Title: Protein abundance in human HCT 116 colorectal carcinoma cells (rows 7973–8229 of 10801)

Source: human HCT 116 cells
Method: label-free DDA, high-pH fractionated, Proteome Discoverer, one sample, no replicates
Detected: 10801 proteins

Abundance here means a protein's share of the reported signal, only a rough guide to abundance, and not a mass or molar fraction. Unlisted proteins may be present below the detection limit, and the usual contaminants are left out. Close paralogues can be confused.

Sulfotransferase 2A1 (SULT2A1) [Q06520]: 2.1 ppm; Tumor necrosis factor receptor superfamily member 6B (TNFRSF6B) [O95407]: 2.1 ppm; WW domain-containing oxidoreductase (WWOX) [Q9NZC7]: 2.1 ppm; Calcium-dependent secretion activator 1 (CADPS) [Q9ULU8]: 2.1 ppm; Homeobox protein Hox-B9 (HOXB9) [P17482]: 2.1 ppm; snRNA-activating protein complex subunit 2 (SNAPC2) [Q13487]: 2.1 ppm; Serine/threonine-protein kinase DCLK1 (DCLK1) [O15075]: 2.1 ppm; Nostrin (NOSTRIN) [Q8IVI9]: 2.1 ppm; Stearoyl-CoA desaturase 5 (SCD5) [Q86SK9]: 2.1 ppm; Zinc finger protein 581 (ZNF581) [Q9P0T4]: 2.1 ppm; Small EDRK-rich factor 2 (SERF2) [P84101]: 2.1 ppm; Transmembrane and coiled-coil domain-containing protein 3 (TMCO3) [Q6UWJ1]: 2.1 ppm; Transcription factor Sp6 (SP6) [Q3SY56]: 2.1 ppm; Small ribosomal subunit protein mS38 (AURKAIP1) [Q9NWT8]: 2.1 ppm; Protein VCF1 (VCF1) [Q969W3]: 2.1 ppm; Interferon regulatory factor 2 (IRF2) [P14316]: 2.1 ppm; BTB/POZ domain-containing protein KCTD18 (KCTD18) [Q6PI47]: 2.1 ppm; TBC1 domain family member 16 (TBC1D16) [Q8TBP0]: 2.1 ppm; Transcription factor TFIIIB component B'' homolog (BDP1) [A6H8Y1]: 2.1 ppm; Programmed cell death protein 7 (PDCD7) [Q8N8D1]: 2.1 ppm; Asialoglycoprotein receptor 2 (ASGR2) [P07307]: 2.1 ppm; Non-homologous end joining factor IFFO1 (IFFO1) [Q0D2I5]: 2.1 ppm.
Regulatory factor X-associated protein (RFXAP) [O00287]: 2.1 ppm; Protein C-mannosyl-transferase DPY19L3 (DPY19L3) [Q6ZPD9]: 2.1 ppm; Latent-transforming growth factor beta-binding protein 3 (LTBP3) [Q9NS15]: 2 ppm; Protein eva-1 homolog B (EVA1B) [Q9NVM1]: 2 ppm; Potassium channel subfamily K member 1 (KCNK1) [O00180]: 2 ppm; Zinc finger protein 1 homolog (ZFP1) [Q6P2D0]: 2 ppm; Zinc finger protein 692 (ZNF692) [Q9BU19]: 2 ppm; AFG1-like ATPase (AFG1L) [Q8WV93]: 2 ppm; Endoplasmic reticulum membrane sensor NFE2L1 (NFE2L1) [Q14494]: 2 ppm; Transcription initiation factor TFIID subunit 4B (TAF4B) [Q92750]: 2 ppm; Krueppel-like factor 13 (KLF13) [Q9Y2Y9]: 2 ppm; Lactadherin (MFGE8) [Q08431]: 2 ppm; General transcription factor IIH subunit 5 (GTF2H5) [Q6ZYL4]: 2 ppm; Zinc finger and BTB domain-containing protein 14 (ZBTB14) [O43829]: 2 ppm; 5'-3' DNA helicase ZGRF1 (ZGRF1) [Q86YA3]: 2 ppm; Growth/differentiation factor 15 (GDF15) [Q99988]: 2 ppm; Ribonuclease P protein subunit p25 (RPP25) [Q9BUL9]: 2 ppm; Zinc finger protein neuro-d4 (DPF1) [Q92782]: 2 ppm; Nephrocystin-4 (NPHP4) [O75161]: 2 ppm; Rho GTPase-activating protein 31 (ARHGAP31) [Q2M1Z3]: 2 ppm; Tropomodulin-2 (TMOD2) [Q9NZR1]: 2 ppm; Adenine nucleotide translocase lysine N-methyltransferase (ANTKMT) [Q9BQD7]: 2 ppm.
Two pore channel protein 2 (TPCN2) [Q8NHX9]: 2 ppm; ELAV-like protein 2 (ELAVL2) [Q12926]: 2 ppm; Beta-1,4 N-acetylgalactosaminyltransferase 1 (B4GALNT1) [Q00973]: 2 ppm; Syntaxin-binding protein 6 (STXBP6) [Q8NFX7]: 2 ppm; 3-galactosyl-N-acetylglucosaminide 4-alpha-L-fucosyltransferase FUT3 (FUT3) [P21217]: 2 ppm; Transmembrane protein adipocyte-associated 1 (TPRA1) [Q86W33]: 2 ppm; 2-oxoglutarate dehydrogenase-like, mitochondrial (OGDHL) [Q9ULD0]: 2 ppm; Dynamin-1 (DNM1) [Q05193]: 2 ppm; Metal cation symporter ZIP8 (SLC39A8) [Q9C0K1]: 2 ppm; Polycomb group RING finger protein 5 (PCGF5) [Q86SE9]: 2 ppm; R3H domain-containing protein 2 (R3HDM2) [Q9Y2K5]: 2 ppm; Plexin-A3 (PLXNA3) [P51805]: 2 ppm; Tetraspanin-5 (TSPAN5) [P62079]: 2 ppm; Fanconi anemia group M protein (FANCM) [Q8IYD8]: 2 ppm; DENN domain-containing protein 5B (DENND5B) [Q6ZUT9]: 2 ppm; Prominin-2 (PROM2) [Q8N271]: 2 ppm; G2/M phase-specific E3 ubiquitin-protein ligase (G2E3) [Q7L622]: 2 ppm; Phosphatidate cytidylyltransferase 1 (CDS1) [Q92903]: 2 ppm; Guanine nucleotide-binding protein G(I)/G(S)/G(O) subunit gamma-2 (GNG2) [P59768]: 2 ppm; Sentrin-specific protease 7 (SENP7) [Q9BQF6]: 2 ppm; Intraflagellar transport protein 46 homolog (IFT46) [Q9NQC8]: 2 ppm; Hormone-sensitive lipase (LIPE) [Q05469]: 2 ppm.
Arylsulfatase L (ARSL) [P51690]: 2 ppm; Ubiquitin carboxyl-terminal hydrolase 31 (USP31) [Q70CQ4]: 2 ppm; ORM1-like protein 1 (ORMDL1) [Q9P0S3]: 2 ppm; Cytohesin-3 (CYTH3) [O43739]: 2 ppm; Maestro heat-like repeat-containing protein family member 6 (MROH6) [A6NGR9]: 2 ppm; Tyrosine-protein kinase receptor TYRO3 (TYRO3) [Q06418]: 2 ppm; CXXC-type zinc finger protein 5 (CXXC5) [Q7LFL8]: 2 ppm; Reelin (RELN) [P78509]: 2 ppm; Protein kinase C theta type (PRKCQ) [Q04759]: 2 ppm; Glycosylated lysosomal membrane protein (GLMP) [Q8WWB7]: 2 ppm; N-lysine methyltransferase SETD6 (SETD6) [Q8TBK2]: 2 ppm; Serine/threonine-protein kinase ULK1 (ULK1) [O75385]: 2 ppm; Pre-B-cell leukemia transcription factor 1 (PBX1) [P40424]: 2 ppm; TP53-regulated inhibitor of apoptosis 1 (TRIAP1) [O43715]: 2 ppm; Cadherin EGF LAG seven-pass G-type receptor 2 (CELSR2) [Q9HCU4]: 2 ppm; Ectoderm-neural cortex protein 1 (ENC1) [O14682]: 2 ppm; Zinc finger protein 275 (ZNF275) [Q9NSD4]: 2 ppm; Partitioning defective 6 homolog gamma (PARD6G) [Q9BYG4]: 2 ppm; Jerky protein homolog-like (JRKL) [Q9Y4A0]: 2 ppm; Protein FAM3A (FAM3A) [P98173]: 2 ppm; Kelch repeat and BTB domain-containing protein 8 (KBTBD8) [Q8NFY9]: 2 ppm; Zinc finger protein 131 (ZNF131) [P52739]: 2 ppm.
Clusterin-associated protein 1 (CLUAP1) [Q96AJ1]: 2 ppm; Nesprin-4 (SYNE4) [Q8N205]: 2 ppm; Protein HEG homolog 1 (HEG1) [Q9ULI3]: 2 ppm; Zinc finger protein 136 (ZNF136) [P52737]: 2 ppm; Kelch repeat and BTB domain-containing protein 11 (KBTBD11) [O94819]: 2 ppm; Insulin-like growth factor-binding protein 7 (IGFBP7) [Q16270]: 2 ppm; Transcription factor 19 (TCF19) [Q9Y242]: 2 ppm; Cytoplasmic polyadenylation element-binding protein 4 (CPEB4) [Q17RY0]: 2 ppm; Prostasin (PRSS8) [Q16651]: 2 ppm; Son of sevenless homolog 2 (SOS2) [Q07890]: 2 ppm; Interferon regulatory factor 9 (IRF9) [Q00978]: 2 ppm; Kelch domain-containing protein 10 (KLHDC10) [Q6PID8]: 2 ppm; Adenine DNA glycosylase (MUTYH) [Q9UIF7]: 2 ppm; Protein DOP1A (DOP1A) [Q5JWR5]: 1.9 ppm; Thiosulfate sulfurtransferase/rhodanese-like domain-containing protein 2 (TSTD2) [Q5T7W7]: 1.9 ppm; Zinc finger protein 616 (ZNF616) [Q08AN1]: 1.9 ppm; Constitutive coactivator of PPAR-gamma-like protein 2 (FAM120C) [Q9NX05]: 1.9 ppm; Macrophage immunometabolism regulator (MACIR) [Q96GV9]: 1.9 ppm; Spermatogenesis-associated protein 13 (SPATA13) [Q96N96]: 1.9 ppm; Histone acetyltransferase KAT2B (KAT2B) [Q92831]: 1.9 ppm; Acyl-CoA synthetase short-chain family member 3, mitochondrial (ACSS3) [Q9H6R3]: 1.9 ppm; Polypeptide N-acetylgalactosaminyltransferase 11 (GALNT11) [Q8NCW6]: 1.9 ppm.
Amyloid-beta A4 precursor protein-binding family A member 3 (APBA3) [O96018]: 1.9 ppm; Dipeptidyl peptidase 4 (DPP4) [P27487]: 1.9 ppm; Protein-tyrosine kinase 2-beta (PTK2B) [Q14289]: 1.9 ppm; Zinc finger matrin-type protein 3 (ZMAT3) [Q9HA38]: 1.9 ppm; Transmembrane protein 39B (TMEM39B) [Q9GZU3]: 1.9 ppm; Glucose-fructose oxidoreductase domain-containing protein 2 (GFOD2) [Q3B7J2]: 1.9 ppm; Leukemia inhibitory factor receptor (LIFR) [P42702]: 1.9 ppm; Calmegin (CLGN) [O14967]: 1.9 ppm; C-type mannose receptor 2 (MRC2) [Q9UBG0]: 1.9 ppm; Fibrillin-1 (FBN1) [P35555]: 1.9 ppm; 17-beta-hydroxysteroid dehydrogenase type 2 (HSD17B2) [P37059]: 1.9 ppm; Ankyrin repeat domain-containing protein 13D (ANKRD13D) [Q6ZTN6]: 1.9 ppm; Patatin-like phospholipase domain-containing protein 4 (PNPLA4) [P41247]: 1.9 ppm; E3 ubiquitin-protein ligase RNF166 (RNF166) [Q96A37]: 1.9 ppm; Phosphoglucomutase-like protein 5 (PGM5) [Q15124]: 1.9 ppm; Zinc finger MYM-type protein 6 (ZMYM6) [O95789]: 1.9 ppm; Sarcoplasmic/endoplasmic reticulum calcium ATPase regulator ARLN (ARLN) [Q8WVX3]: 1.9 ppm; Phosphatidylinositol polyphosphate 5-phosphatase type IV (INPP5E) [Q9NRR6]: 1.9 ppm; Nuclear factor of activated T-cells, cytoplasmic 4 (NFATC4) [Q14934]: 1.9 ppm; Probable C-mannosyltransferase DPY19L4 (DPY19L4) [Q7Z388]: 1.9 ppm; Post-GPI attachment to proteins factor 6 (PGAP6) [Q9HCN3]: 1.9 ppm; ETS domain-containing protein Elk-1 (ELK1) [P19419]: 1.9 ppm.
2-oxoglutarate and iron-dependent oxygenase domain-containing protein 2 (OGFOD2) [Q6N063]: 1.9 ppm; CAAX prenyl protease 2 (RCE1) [Q9Y256]: 1.9 ppm; Ankyrin repeat and SOCS box protein 1 (ASB1) [Q9Y576]: 1.9 ppm; DEP domain-containing protein 1B (DEPDC1B) [Q8WUY9]: 1.9 ppm; Latent-transforming growth factor beta-binding protein 1 (LTBP1) [Q14766]: 1.9 ppm; Alpha/beta hydrolase domain-containing protein 17A (ABHD17A) [Q96GS6]: 1.9 ppm; NADH dehydrogenase [ubiquinone] 1 alpha subcomplex assembly factor 8 (NDUFAF8) [A1L188]: 1.9 ppm; Spermatogenesis-associated protein 2 (SPATA2) [Q9UM82]: 1.9 ppm; Urokinase-type plasminogen activator (PLAU) [P00749]: 1.9 ppm; Ras-related GTP-binding protein C (RRAGC) [Q9HB90]: 1.9 ppm; Neurogranin (NRGN) [Q92686]: 1.9 ppm; Cyclin-dependent kinase 14 (CDK14) [O94921]: 1.9 ppm; Phospholipid-transporting ATPase ABCA3 (ABCA3) [Q99758]: 1.9 ppm; E3 ubiquitin-protein ligase RNF115 (RNF115) [Q9Y4L5]: 1.9 ppm; Synaptogyrin-1 (SYNGR1) [O43759]: 1.9 ppm; Zinc finger protein 552 (ZNF552) [Q9H707]: 1.9 ppm; Ras-related protein Rab-38 (RAB38) [P57729]: 1.9 ppm; Cadherin-related family member 2 (CDHR2) [Q9BYE9]: 1.9 ppm; Headcase protein homolog (HECA) [Q9UBI9]: 1.9 ppm; E3 ubiquitin-protein ligase TRIM63 (TRIM63) [Q969Q1]: 1.9 ppm; E3 ubiquitin-protein ligase Praja-2 (PJA2) [O43164]: 1.9 ppm; Ribonuclease P/MRP protein subunit POP5 (POP5) [Q969H6]: 1.9 ppm.
Ubiquinone biosynthesis protein COQ4 homolog, mitochondrial (COQ4) [Q9Y3A0]: 1.9 ppm; Endoribonuclease ZC3H12A (ZC3H12A) [Q5D1E8]: 1.9 ppm; Guanine nucleotide-binding protein subunit beta-4 (GNB4) [Q9HAV0]: 1.9 ppm; Hepatocyte growth factor activator serine protease (HGFAC) [Q04756]: 1.9 ppm; Beta-1,4-galactosyltransferase 7 (B4GALT7) [Q9UBV7]: 1.9 ppm; FLYWCH-type zinc finger-containing protein 1 (FLYWCH1) [Q4VC44]: 1.9 ppm; Receptor expression-enhancing protein 1 (REEP1) [Q9H902]: 1.9 ppm; Protocadherin beta-8 (PCDHB8) [Q9UN66]: 1.9 ppm; NADH dehydrogenase [ubiquinone] 1 alpha subcomplex subunit 1 (NDUFA1) [O15239]: 1.9 ppm; Phorbol-12-myristate-13-acetate-induced protein 1 (PMAIP1) [Q13794]: 1.9 ppm; Zinc finger protein 35 (ZNF35) [P13682]: 1.9 ppm; WAS/WASL-interacting protein family member 1 (WIPF1) [O43516]: 1.9 ppm; N-acyl-aromatic-L-amino acid amidohydrolase (carboxylate-forming) (ACY3) [Q96HD9]: 1.9 ppm; Sterol O-acyltransferase 2 (SOAT2) [O75908]: 1.9 ppm; Synaptotagmin-like protein 3 (SYTL3) [Q4VX76]: 1.8 ppm; CYFIP-related Rac1 interactor A (CYRIA) [Q9H0Q0]: 1.8 ppm; Bone morphogenetic protein receptor type-1A (BMPR1A) [P36894]: 1.8 ppm; Very-long-chain (3R)-3-hydroxyacyl-CoA dehydratase 1 (HACD1) [B0YJ81]: 1.8 ppm; E3 ubiquitin-protein ligase COP1 (COP1) [Q8NHY2]: 1.8 ppm; Trans-3-hydroxy-L-proline dehydratase (L3HYPDH) [Q96EM0]: 1.8 ppm; Ran-binding protein 17 (RANBP17) [Q9H2T7]: 1.8 ppm; Spindlin-4 (SPIN4) [Q56A73]: 1.8 ppm.
Mediator of RNA polymerase II transcription subunit 9 (MED9) [Q9NWA0]: 1.8 ppm; Calcium-activated potassium channel subunit alpha-1 (KCNMA1) [Q12791]: 1.8 ppm; GDNF family receptor alpha-1 (GFRA1) [P56159]: 1.8 ppm; Phosphoprotein associated with glycosphingolipid-enriched microdomains 1 (PAG1) [Q9NWQ8]: 1.8 ppm; Embigin (EMB) [Q6PCB8]: 1.8 ppm; Transforming growth factor beta-2 proprotein (TGFB2) [P61812]: 1.8 ppm; Tripartite motif-containing protein 44 (TRIM44) [Q96DX7]: 1.8 ppm; AKT-interacting protein (AKTIP) [Q9H8T0]: 1.8 ppm; E3 ubiquitin-protein ligase CHFR (CHFR) [Q96EP1]: 1.8 ppm; Anaphase-promoting complex subunit CDC26 (CDC26) [Q8NHZ8]: 1.8 ppm; Gap junction gamma-1 protein (GJC1) [P36383]: 1.8 ppm; Tumor necrosis factor receptor superfamily member 3 (LTBR) [P36941]: 1.8 ppm; Probable RNA-binding protein 18 (RBM18) [Q96H35]: 1.8 ppm; Oligophrenin-1 (OPHN1) [O60890]: 1.8 ppm; Methylsterol monooxygenase 1 (MSMO1) [Q15800]: 1.8 ppm; Fanconi anemia core complex-associated protein 20 (FAAP20) [Q6NZ36]: 1.8 ppm; Muscleblind-like protein 2 (MBNL2) [Q5VZF2]: 1.8 ppm; Guanylate cyclase soluble subunit beta-1 (GUCY1B1) [Q02153]: 1.8 ppm; Melanoregulin (MREG) [Q8N565]: 1.8 ppm; Atrial natriuretic peptide receptor 2 (NPR2) [P20594]: 1.8 ppm; EF-hand calcium-binding domain-containing protein 7 (EFCAB7) [A8K855]: 1.8 ppm; Transcription elongation factor A protein-like 4 (TCEAL4) [Q96EI5]: 1.8 ppm.
Torsin-2A (TOR2A) [Q5JU69]: 1.8 ppm; 2-phosphoxylose phosphatase 1 (PXYLP1) [Q8TE99]: 1.8 ppm; Plexin-B3 (PLXNB3) [Q9ULL4]: 1.8 ppm; Max-binding protein MNT (MNT) [Q99583]: 1.8 ppm; Nuclear envelope integral membrane protein 1 (NEMP1) [O14524]: 1.8 ppm; Calcium-transporting ATPase type 2C member 2 (ATP2C2) [O75185]: 1.8 ppm; SOSS complex subunit C (INIP) [Q9NRY2]: 1.8 ppm; Tumor necrosis factor receptor superfamily member 19L (RELT) [Q969Z4]: 1.8 ppm; Protein phosphatase 1 regulatory subunit 15B (PPP1R15B) [Q5SWA1]: 1.8 ppm; Proton-transporting V-type ATPase complex assembly regulator TMEM9 (TMEM9) [Q9P0T7]: 1.8 ppm; Regulator of G-protein signaling 20 (RGS20) [O76081]: 1.8 ppm; Protein kinase C and casein kinase substrate in neurons protein 1 (PACSIN1) [Q9BY11]: 1.8 ppm; Microfibril-associated glycoprotein 3 (MFAP3) [P55082]: 1.8 ppm; Homeobox protein TGIF2LX (TGIF2LX) [Q8IUE1]: 1.8 ppm; Chloride channel protein 2 (CLCN2) [P51788]: 1.8 ppm; HLA class I histocompatibility antigen, A alpha chain (HLA-A) [P04439]: 1.8 ppm; Solute carrier family 25 member 36 (SLC25A36) [Q96CQ1]: 1.8 ppm; Mitochondrial transcription rescue factor 1 (MTRES1) [Q9P0P8]: 1.8 ppm; Aprataxin and PNK-like factor (APLF) [Q8IW19]: 1.8 ppm; Mitogen-activated protein kinase kinase kinase 11 (MAP3K11) [Q16584]: 1.8 ppm; 2'-5'-oligoadenylate synthase-like protein (OASL) [Q15646]: 1.8 ppm; Sprouty-related, EVH1 domain-containing protein 2 (SPRED2) [Q7Z698]: 1.8 ppm.
Zinc phosphodiesterase ELAC protein 1 (ELAC1) [Q9H777]: 1.8 ppm; E3 ubiquitin-protein ligase RNF146 (RNF146) [Q9NTX7]: 1.8 ppm; Integrin alpha-4 (ITGA4) [P13612]: 1.8 ppm; Probable E3 ubiquitin-protein ligase TRIML2 (TRIML2) [Q8N7C3]: 1.8 ppm; Mitotic-spindle organizing protein 2A (MZT2A) [Q6P582]: 1.8 ppm; Histone-lysine N-methyltransferase SUV39H2 (SUV39H2) [Q9H5I1]: 1.8 ppm; Phosphatidylinositol 4-phosphate 5-kinase type-1 gamma (PIP5K1C) [O60331]: 1.8 ppm; Transmembrane protein 186 (TMEM186) [Q96B77]: 1.8 ppm; Tetraspanin-13 (TSPAN13) [O95857]: 1.8 ppm; Ribokinase (RBKS) [Q9H477]: 1.8 ppm; Nicotinamide/nicotinic acid mononucleotide adenylyltransferase 3 (NMNAT3) [Q96T66]: 1.8 ppm; Calcium-responsive transactivator (SS18L1) [O75177]: 1.8 ppm; Cysteine sulfinic acid decarboxylase (CSAD) [Q9Y600]: 1.8 ppm; Zinc finger protein 776 (ZNF776) [Q68DI1]: 1.8 ppm; Ankyrin repeat domain-containing protein 13C (ANKRD13C) [Q8N6S4]: 1.8 ppm; Alpha-1,3-mannosyl-glycoprotein 4-beta-N-acetylglucosaminyltransferase A (MGAT4A) [Q9UM21]: 1.8 ppm; DNA dC->dU-editing enzyme APOBEC-3F (APOBEC3F) [Q8IUX4]: 1.8 ppm; Polyisoprenoid diphosphate/phosphate phosphohydrolase PLPP6 (PLPP6) [Q8IY26]: 1.8 ppm; Putative heat shock protein HSP 90-beta-3 (HSP90AB3P) [Q58FF7]: 1.8 ppm; CKLF-like MARVEL transmembrane domain-containing protein 4 (CMTM4) [Q8IZR5]: 1.8 ppm; Spermatogenesis-associated protein 2-like protein (SPATA2L) [Q8IUW3]: 1.8 ppm; Cytochrome P450 1A1 (CYP1A1) [P04798]: 1.8 ppm.
DNA-directed DNA/RNA polymerase mu (POLM) [Q9NP87]: 1.8 ppm; Fatty acyl-CoA reductase 2 (FAR2) [Q96K12]: 1.8 ppm; Tropomodulin-1 (TMOD1) [P28289]: 1.8 ppm; E3 ubiquitin-protein ligase ZNRF1 (ZNRF1) [Q8ND25]: 1.7 ppm; Solute carrier family 2, facilitated glucose transporter member 6 (SLC2A6) [Q9UGQ3]: 1.7 ppm; Transmembrane protein 127 (TMEM127) [O75204]: 1.7 ppm; Kelch-like protein 15 (KLHL15) [Q96M94]: 1.7 ppm; Early estrogen-induced gene 1 protein (EEIG1) [Q5T9C2]: 1.7 ppm; CD82 antigen (CD82) [P27701]: 1.7 ppm; Phospholipase A and acyltransferase 3 (PLAAT3) [P53816]: 1.7 ppm; Selenoprotein M (SELENOM) [Q8WWX9]: 1.7 ppm; Protein GPR108 (GPR108) [Q9NPR9]: 1.7 ppm; Cysteine-rich DPF motif domain-containing protein 1 (CDPF1) [Q6NVV7]: 1.7 ppm; Low-density lipoprotein receptor-related protein 5 (LRP5) [O75197]: 1.7 ppm; Carboxypeptidase Q (CPQ) [Q9Y646]: 1.7 ppm.